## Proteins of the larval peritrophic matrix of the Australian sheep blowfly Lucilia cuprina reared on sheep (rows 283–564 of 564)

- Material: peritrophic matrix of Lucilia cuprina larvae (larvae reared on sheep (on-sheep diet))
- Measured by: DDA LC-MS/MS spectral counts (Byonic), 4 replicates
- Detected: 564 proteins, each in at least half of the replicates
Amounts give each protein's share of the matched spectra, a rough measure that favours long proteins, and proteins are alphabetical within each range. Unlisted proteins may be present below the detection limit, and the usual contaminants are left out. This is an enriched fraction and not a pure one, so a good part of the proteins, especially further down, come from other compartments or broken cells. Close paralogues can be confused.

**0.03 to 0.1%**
gene or accession	description	organism
A0A1J0CL75	Outer membrane porin F	Proteus mirabilis
accA	Acetyl-coenzyme A carboxylase carboxyl transferase subunit alpha	Escherichia coli
adk	Adenylate kinase	Alteromonas mediterranea
arcA	Aerobic respiration control protein ArcA	Escherichia coli
argG	Argininosuccinate synthase	Cronobacter sakazakii
aspA	Aspartate ammonia-lyase	Haemophilus influenzae
atpA	ATP synthase subunit alpha	Proteus mirabilis
atpG	ATP synthase gamma chain	Photorhabdus laumondii
clpB	Chaperone protein ClpB	Yersinia pestis
dnaK	Chaperone protein DnaK	Sodalis glossinidius
frc	Formyl-CoA:oxalate CoA-transferase	Escherichia coli
frdA	Fumarate reductase flavoprotein subunit	Escherichia coli
frr	Ribosome-recycling factor	Pectobacterium atrosepticum
gap	Glyceraldehyde-3-phosphate dehydrogenase	Klebsiella aerogenes
gap	Glyceraldehyde-3-phosphate dehydrogenase	Serratia marcescens
gapA	Glyceraldehyde-3-phosphate dehydrogenase A	Escherichia coli
gltI	Glutamate/aspartate import solute-binding protein	Salmonella typhimurium
groEL	Chaperonin GroEL	Shewanella loihica
grpE	Protein GrpE	Proteus mirabilis
gshB	Glutathione synthetase	Photorhabdus laumondii
hutH	Histidine ammonia-lyase	Citrobacter koseri
infB	Translation initiation factor IF-2	Proteus mirabilis
KAI8115626.1	hypothetical protein CVS40_12320	Lucilia cuprina
KAI8115659.1	Pupal cuticle protein Edg-78E	Lucilia cuprina
KAI8116407.1	Histone H2A	Lucilia cuprina
KAI8116572.1	60S acidic ribosomal protein P0	Lucilia cuprina
KAI8118024.1	Ubiquitin-60S ribosomal protein L40	Lucilia cuprina
KAI8118137.1	mitochondrial, Probable 3-hydroxyisobutyrate dehydrogenase	Lucilia cuprina
KAI8118890.1	Vitellogenin-1	Lucilia cuprina
KAI8119296.1	cytoplasmic, Malate dehydrogenase	Lucilia cuprina
KAI8119904.1	mitochondrial, 10 kDa heat shock protein	Lucilia cuprina
KAI8120899.1	Myophilin	Lucilia cuprina
KAI8121373.1	Heat shock protein 23	Lucilia cuprina
KAI8122356.1	mitochondrial, Phosphate carrier protein	Lucilia cuprina
KAI8122964.1	mitochondrial, 3-hydroxyisobutyryl-CoA hydrolase	Lucilia cuprina
KAI8123274.1	Glutamyl aminopeptidase	Lucilia cuprina
KAI8123414.1	Protein yellow	Lucilia cuprina
KAI8127096.1	Tubulointerstitial nephritis antigen-like	Lucilia cuprina
KAI8127634.1	hypothetical protein CVS40_2951	Lucilia cuprina
KAI8127645.1	Peroxiredoxin-6	Lucilia cuprina
KAI8127783.1	Serine protease SP24D	Lucilia cuprina
KAI8127895.1	hypothetical protein CVS40_2414	Lucilia cuprina
KAI8128041.1	Plastin-3	Lucilia cuprina
KAI8129555.1	putative serine protease K12H4.7	Lucilia cuprina
KAI8129895.1	Annexin B9	Lucilia cuprina
KAI8130191.1	4-hydroxybutyrate coenzyme A transferase	Lucilia cuprina
KAI8130302.1	Protein mesh	Lucilia cuprina
KAI8130389.1	mitochondrial, ATP synthase-coupling factor 6	Lucilia cuprina
KAI8131039.1	NADP-dependent malic enzyme	Lucilia cuprina
lon1	Lon protease 1	Thermus thermophilus
lrp	Leucine-responsive regulatory protein	Escherichia coli
maeA	NAD-dependent malic enzyme	Proteus mirabilis
pnp	Polyribonucleotide nucleotidyltransferase	Cronobacter sakazakii
ribH	6,7-dimethyl-8-ribityllumazine synthase	Proteus mirabilis
rpiA	Ribose-5-phosphate isomerase A	Proteus mirabilis
rplC	Large ribosomal subunit protein uL3	Proteus mirabilis
rplJ	Large ribosomal subunit protein uL10	Citrobacter koseri
rplV	Large ribosomal subunit protein uL22	Actinobacillus succinogenes
rplY	Large ribosomal subunit protein bL25	Proteus mirabilis
rpmB	Large ribosomal subunit protein bL28	Histophilus somni
rpsA	Small ribosomal subunit protein bS1	Providencia sp
rpsB	Small ribosomal subunit protein uS2	Proteus mirabilis
rpsF	Small ribosomal subunit protein bS6	Escherichia coli
sdhB	Succinate dehydrogenase iron-sulfur subunit	Salmonella typhimurium
secB	Protein-export protein SecB	Proteus mirabilis
sodB	Superoxide dismutase [Fe]	Escherichia coli
sucB	Dihydrolipoyllysine-residue succinyltransferase component of 2-oxoglutarate dehydrogenase complex	Escherichia coli
tal1	Transaldolase 1	Salmonella choleraesuis
tktA	Transketolase	Haemophilus influenzae
tuf1	Elongation factor Tu 1	Vibrio vulnificus

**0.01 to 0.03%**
id	name	organism
aceE	Pyruvate dehydrogenase E1 component	Buchnera aphidicola
acnA	Aconitate hydratase A	Pseudomonas aeruginosa
acnB	Aconitate hydratase B	Escherichia coli
agp	Glucose-1-phosphatase	Providencia rettgeri
ahpC	Alkyl hydroperoxide reductase C	Escherichia coli
asnA	Aspartate--ammonia ligase	Proteus mirabilis
atpD	ATP synthase subunit beta	Edwardsiella ictaluri
atpD	ATP synthase subunit beta	Pectobacterium atrosepticum
BW731_05055	WxL domain-containing protein	Vagococcus martis
carB	Carbamoyl phosphate synthase large chain	Escherichia coli
crp	cAMP-activated global transcriptional regulator CRP	Escherichia coli
degQ	Periplasmic pH-dependent serine endoprotease DegQ	Escherichia coli
deoB	Phosphopentomutase	Proteus mirabilis
deoC	Deoxyribose-phosphate aldolase	Proteus mirabilis
dnaK	Chaperone protein DnaK	Edwardsiella ictaluri
eno	Enolase	Photorhabdus laumondii
eno	Enolase	Aliivibrio salmonicida
ettA	Energy-dependent translational throttle protein EttA	Haemophilus influenzae
fadB	Fatty acid oxidation complex subunit alpha	Citrobacter koseri
fdoG	Formate dehydrogenase-O major subunit	Escherichia coli
frr	Ribosome-recycling factor	Proteus mirabilis
ftsZ	Cell division protein FtsZ	Buchnera aphidicola
ftsZ	Cell division protein FtsZ	Escherichia coli
fusA	Elongation factor G	Clostridium botulinum
glmM	Phosphoglucosamine mutase	Proteus mirabilis
glmS	Glutamine--fructose-6-phosphate aminotransferase [isomerizing]	Photorhabdus laumondii
glyA1	Serine hydroxymethyltransferase 1	Salmonella typhi
gnd	6-phosphogluconate dehydrogenase, decarboxylating	Citrobacter amalonaticus
groES	Co-chaperonin GroES	Enterobacter sp.
groES	Co-chaperonin GroES	Pectobacterium atrosepticum
grxD	Glutaredoxin 4	Escherichia coli
hutU	Urocanate hydratase	Enterobacter sp.
ilvC	Ketol-acid reductoisomerase (NADP(+))	Proteus mirabilis
KAI8115103.1	40S ribosomal protein S8	Lucilia cuprina
KAI8115125.1	Serine proteases 1/2	Lucilia cuprina
KAI8115130.1	Eukaryotic initiation factor 4A	Lucilia cuprina
KAI8115536.1	NADH dehydrogenase [ubiquinone] 1 alpha subcomplex subunit 5	Lucilia cuprina
KAI8116984.1	isoform A, Cuticle protein 18.6	Lucilia cuprina
KAI8117218.1	4-hydroxyphenylpyruvate dioxygenase	Lucilia cuprina
KAI8117249.1	UDP-glucose:glycoprotein glucosyltransferase	Lucilia cuprina
KAI8117285.1	Counting factor associated protein D	Lucilia cuprina
KAI8117300.1	mitochondrial, NADH dehydrogenase [ubiquinone] 1 alpha subcomplex subunit 9	Lucilia cuprina
KAI8117415.1	mitochondrial, Electron transfer flavoprotein-ubiquinone oxidoreductase	Lucilia cuprina
KAI8117592.1	Rab GDP dissociation inhibitor alpha	Lucilia cuprina
KAI8117649.1	Arylphorin subunit C223	Lucilia cuprina
KAI8117704.1	mitochondrial, Probable medium-chain specific acyl-CoA dehydrogenase	Lucilia cuprina
KAI8118018.1	RNA-directed DNA polymerase from mobile element jockey	Lucilia cuprina
KAI8118339.1	Protein CREG1	Lucilia cuprina
KAI8118819.1	Vitellogenin-2	Lucilia cuprina
KAI8119025.1	Integrin alpha-PS3	Lucilia cuprina
KAI8119028.1	Juvenile hormone epoxide hydrolase 1	Lucilia cuprina
KAI8119420.1	mitochondrial, Enoyl-CoA delta isomerase 1	Lucilia cuprina
KAI8119444.1	mitochondrial, 2-oxoisovalerate dehydrogenase subunit beta	Lucilia cuprina
KAI8119617.1	Sphingomyelin phosphodiesterase	Lucilia cuprina
KAI8119646.1	hypothetical protein CVS40_8899	Lucilia cuprina
KAI8119661.1	Myosin regulatory light chain 2, partial	Lucilia cuprina
KAI8119786.1	40S ribosomal protein S7	Lucilia cuprina
KAI8119798.1	Neutral ceramidase	Lucilia cuprina
KAI8120119.1	mitochondrial, 2-oxoglutarate dehydrogenase-like, partial	Lucilia cuprina
KAI8120177.1	heme protein, Cytochrome c1	Lucilia cuprina
KAI8120245.1	60S ribosomal protein L18	Lucilia cuprina
KAI8120423.1	Protein inturned	Lucilia cuprina
KAI8120501.1	hypothetical protein CVS40_8230	Lucilia cuprina
KAI8120610.1	mitochondrial, NADH dehydrogenase [ubiquinone] 1 alpha subcomplex subunit 10	Lucilia cuprina
KAI8120628.1	V-type proton ATPase subunit D 1	Lucilia cuprina
KAI8120858.1	hypothetical protein CVS40_8000, partial	Lucilia cuprina
KAI8121014.1	mitochondrial, Cytochrome c oxidase subunit 5B	Lucilia cuprina
KAI8121430.1	40S ribosomal protein S3a	Lucilia cuprina
KAI8121670.1	Translocon-associated protein subunit alpha	Lucilia cuprina
KAI8121905.1	Clavesin-1	Lucilia cuprina
KAI8121912.1	mitochondrial, ATP synthase subunit g	Lucilia cuprina
KAI8122563.1	Ribose-5-phosphate isomerase	Lucilia cuprina
KAI8123153.1	Dipeptidase 3	Lucilia cuprina
KAI8123209.1	Transmembrane protease serine 9	Lucilia cuprina
KAI8123257.1	mitochondrial, Succinate-semialdehyde dehydrogenase	Lucilia cuprina
KAI8123774.1	Trypsin zeta	Lucilia cuprina
KAI8123806.1	Calcium-transporting ATPase sarcoplasmic/endoplasmic reticulum type	Lucilia cuprina
KAI8123827.1	mitochondrial, Cysteine--tRNA ligase	Lucilia cuprina
KAI8123840.1	mitochondrial, GrpE protein like protein	Lucilia cuprina
KAI8123940.1	Trypsin zeta	Lucilia cuprina
KAI8123966.1	Pro-resilin	Lucilia cuprina
KAI8124073.1	Integrin beta-PS	Lucilia cuprina
KAI8124081.1	Neutral alpha-glucosidase AB	Lucilia cuprina
KAI8124264.1	Proteasome subunit alpha type-7-1	Lucilia cuprina
KAI8124504.1	hypothetical protein CVS40_5152	Lucilia cuprina
KAI8125035.1	Proteasome subunit alpha type-3	Lucilia cuprina
KAI8125201.1	Cytochrome c	Lucilia cuprina
KAI8125208.1	Hypoxia up-regulated protein 1	Lucilia cuprina
KAI8125262.1	mitochondrial, D-2-hydroxyglutarate dehydrogenase	Lucilia cuprina
KAI8125437.1	mitochondrial, L-2-hydroxyglutarate dehydrogenase	Lucilia cuprina
KAI8125616.1	Seminal metalloprotease 1	Lucilia cuprina
KAI8125630.1	Plasma kallikrein	Lucilia cuprina
KAI8125692.1	SelT-like protein	Lucilia cuprina
KAI8125710.1	NADH dehydrogenase [ubiquinone] 1 beta subcomplex subunit 10	Lucilia cuprina
KAI8125866.1	40S ribosomal protein S11	Lucilia cuprina
KAI8126348.1	Acyl-CoA-binding protein	Lucilia cuprina
KAI8126608.1	Chitinase-like protein Idgf4	Lucilia cuprina
KAI8126839.1	T-complex protein 1 subunit beta	Lucilia cuprina
KAI8126913.1	14-3-3 protein zeta	Lucilia cuprina
KAI8126923.1	60S ribosomal protein L23	Lucilia cuprina
KAI8127129.1	mitochondrial, Succinate dehydrogenase [ubiquinone] iron-sulfur subunit	Lucilia cuprina
KAI8127351.1	Cleavage and polyadenylation specificity factor subunit 4	Lucilia cuprina
KAI8127515.1	Proteasome subunit beta type-6	Lucilia cuprina
KAI8127587.1	smooth muscle, Myosin light chain kinase	Lucilia cuprina
KAI8127601.1	Peptidyl-prolyl cis-trans isomerase 6	Lucilia cuprina
KAI8127734.1	40S ribosomal protein S15a	Lucilia cuprina
KAI8128051.1	Larval cuticle protein LCP-14	Lucilia cuprina
KAI8128157.1	mitochondrial, NADH dehydrogenase [ubiquinone] flavoprotein 2	Lucilia cuprina
KAI8128172.1	Trypsin eta	Lucilia cuprina
KAI8128354.1	hypothetical protein CVS40_2202	Lucilia cuprina
KAI8129054.1	Translationally-controlled tumor protein like protein	Lucilia cuprina
KAI8129153.1	Dihydrolipoyllysine-residue succinyltransferase	Lucilia cuprina
KAI8129192.1	V-type proton ATPase subunit G	Lucilia cuprina
KAI8129268.1	mitochondrial, Isocitrate dehydrogenase	Lucilia cuprina
KAI8129291.1	CDGSH iron-sulfur domain-containing protein 2 like protein	Lucilia cuprina
KAI8129485.1	60S ribosomal protein L3	Lucilia cuprina
KAI8129681.1	ATPase family AAA domain-containing protein 3A like protein	Lucilia cuprina
KAI8129719.1	60S ribosomal protein L6	Lucilia cuprina
KAI8130244.1	RNA cytidine acetyltransferase	Lucilia cuprina
KAI8130257.1	Eukaryotic translation initiation factor 3 subunit A	Lucilia cuprina
KAI8130632.1	Sideroflexin-1	Lucilia cuprina
KAI8130669.1	Glutathione S-transferase 1-1	Lucilia cuprina
KAI8130821.1	Lipase member H-A	Lucilia cuprina
KAI8130986.1	mitochondrial, Isocitrate dehydrogenase	Lucilia cuprina
katA	Catalase	Proteus mirabilis
lptB	Lipopolysaccharide export system ATP-binding protein LptB	Escherichia coli
luxS	S-ribosylhomocysteine lyase	Proteus mirabilis
lysS	Lysine--tRNA ligase	Proteus mirabilis
mdh	Malate dehydrogenase	Pectobacterium carotovorum
ompA	Outer membrane protein A	Shimwellia blattae
pckA	Phosphoenolpyruvate carboxykinase (ATP)	Photorhabdus laumondii
pepA	Probable cytosol aminopeptidase	Proteus mirabilis
pepD	Cytosol non-specific dipeptidase	Escherichia coli
ppiB	Peptidyl-prolyl cis-trans isomerase B	Escherichia coli
ppsA	Phosphoenolpyruvate synthase	Escherichia coli
proS	Proline--tRNA ligase	Proteus mirabilis
ribH	6,7-dimethyl-8-ribityllumazine synthase	Citrobacter koseri
rotA	Peptidyl-prolyl cis-trans isomerase A	Dickeya dadantii
rplA	Large ribosomal subunit protein uL1	Shewanella baltica
rplA	Large ribosomal subunit protein uL1	Photorhabdus laumondii
rplA	Large ribosomal subunit protein uL1	Vibrio cholerae
rplK	Large ribosomal subunit protein uL11	Pseudolactococcus piscium
rplL	Large ribosomal subunit protein bL12	Vagococcus teuberi
rplL	Large ribosomal subunit protein bL12	Aeromonas hydrophila
rplL	Large ribosomal subunit protein bL12	Photorhabdus laumondii
rplR	Large ribosomal subunit protein uL18	Photorhabdus laumondii
rplU	Large ribosomal subunit protein bL21	Photorhabdus laumondii
rpmA	Large ribosomal subunit protein bL27	Proteus mirabilis
rpmB	Large ribosomal subunit protein bL28	Proteus mirabilis
rpsB	Small ribosomal subunit protein uS2	Escherichia coli
rpsC	Small ribosomal subunit protein uS3	Sodalis glossinidius
rpsI	Small ribosomal subunit protein uS9	Colwellia psychrerythraea
rpsQ	Small ribosomal subunit protein uS17	Buchnera aphidicola
serC	Phosphoserine aminotransferase	Proteus mirabilis
sucA	2-oxoglutarate dehydrogenase E1 component	Escherichia coli
sucD	Succinate--CoA ligase [ADP-forming] subunit alpha	Pseudomonas aeruginosa
tal	Transaldolase	Proteus mirabilis
tig	Trigger factor	Edwardsiella ictaluri
tolC	Outer membrane protein TolC	Escherichia coli
tsf	Elongation factor Ts	Proteus mirabilis
tuf	Elongation factor Tu	Alteromonas mediterranea
tuf	Elongation factor Tu	Maridesulfovibrio salexigens
tuf1	Elongation factor Tu 1	Photorhabdus laumondii
tuf1	Elongation factor Tu 1	Escherichia coli
tyrS	Tyrosine--tRNA ligase	Escherichia coli
ychF	Ribosome-binding ATPase YchF	Escherichia coli

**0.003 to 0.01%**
id	protein name	matched species
A0A062X3Y2		
accD	Acetyl-coenzyme A carboxylase carboxyl transferase subunit beta	Actinobacillus succinogenes
asd	Aspartate-semialdehyde dehydrogenase	Escherichia coli
atpA	ATP synthase subunit alpha	Actinobacillus succinogenes
bamA	Outer membrane protein assembly factor BamA	Citrobacter koseri
fabB	3-oxoacyl-[acyl-carrier-protein] synthase 1	Haemophilus influenzae
fbaB	Fructose-bisphosphate aldolase class 1	Escherichia coli
gltA	Citrate synthase	Escherichia coli
glyA	Serine hydroxymethyltransferase	Proteus mirabilis
hisG	ATP phosphoribosyltransferase	Aeromonas hydrophila
icd	Isocitrate dehydrogenase [NADP]	Pseudomonas aeruginosa
ilvC	Ketol-acid reductoisomerase (NADP(+))	Pectobacterium carotovorum
ilvD	Dihydroxy-acid dehydratase	Escherichia coli
KAI8115777.1	Histone H4	Lucilia cuprina
KAI8118094.1	V-type proton ATPase subunit C	Lucilia cuprina
KAI8118174.1	hypothetical protein CVS40_10086	Lucilia cuprina
KAI8118652.1	hypothetical protein CVS40_9774	Lucilia cuprina
KAI8123046.1	Mitochondrial dicarboxylate carrier	Lucilia cuprina
KAI8123404.1	Venom dipeptidyl peptidase 4	Lucilia cuprina
KAI8125977.1	Dyslexia-associated protein	Lucilia cuprina
KAI8128834.1	Acidic mammalian chitinase	Lucilia cuprina
KAI8130194.1	hypothetical protein CVS40_0696	Lucilia cuprina
KAI8130461.1	hypothetical protein CVS40_0124	Lucilia cuprina
KAI8130594.1	Calnexin	Lucilia cuprina
leuB	3-isopropylmalate dehydrogenase	Pectobacterium atrosepticum
lpd	Dihydrolipoyl dehydrogenase	Vibrio parahaemolyticus
lysS	Lysine--tRNA ligase	Escherichia coli
nusA	Transcription termination/antitermination protein NusA	Buchnera aphidicola
P10097	Glyceraldehyde-3-phosphate dehydrogenase, cytosolic	Trypanosoma brucei
pckA	Phosphoenolpyruvate carboxykinase (ATP)	Proteus mirabilis
pckA	Phosphoenolpyruvate carboxykinase (ATP)	Enterobacter sp.
pgk	Phosphoglycerate kinase	Yersinia enterocolitica
prc	Tail-specific protease	Escherichia coli
pstS	Phosphate-binding protein PstS	Escherichia coli
ptsH	Phosphocarrier protein HPr	Escherichia coli
recA	Protein RecA	Pectobacterium carotovorum
rplI	Large ribosomal subunit protein bL9	Shewanella frigidimarina
rplV	Large ribosomal subunit protein uL22	Halorhodospira halophila
rpoC	DNA-directed RNA polymerase subunit beta'	Photorhabdus laumondii
rpsB	Small ribosomal subunit protein uS2	Photorhabdus laumondii
rpsN	Small ribosomal subunit protein uS14	Escherichia coli
rpsR	Small ribosomal subunit protein bS18	Buchnera aphidicola
tsf	Elongation factor Ts	Edwardsiella ictaluri
upp	Uracil phosphoribosyltransferase	Escherichia coli
ureG	Urease accessory protein UreG	Yersinia pestis
uspA	Universal stress protein A	Photorhabdus laumondii